# Plasmodium falciparum PF3D7_1364400 – Uncharacterized protein

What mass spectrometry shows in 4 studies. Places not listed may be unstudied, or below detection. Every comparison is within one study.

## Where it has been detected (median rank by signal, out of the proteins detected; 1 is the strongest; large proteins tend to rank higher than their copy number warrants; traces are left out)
- asexual blood stage (Plasmodium falciparum with Homo sapiens) [#1800 of 5900 (1 study)]
- gametocytes [#1600 of 3300 (2 studies, 820 to 2300)]
- cultured cells [#1900 of 3800 (2 studies, 1700 to 2000)]